Ixodes ricinus A0A0K8R9I0 Putative atp synthase h+ transporting mitochondrial f1 complex delta subunit

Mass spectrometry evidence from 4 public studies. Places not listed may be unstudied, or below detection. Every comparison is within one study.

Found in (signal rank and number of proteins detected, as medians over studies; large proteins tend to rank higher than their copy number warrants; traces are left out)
- midgut — no. 54 of 610 (2 studies, 35 to 74)
- hemocytes — no. 64 of 220 (1 study)
- eggs — no. 97 of 210 (1 study)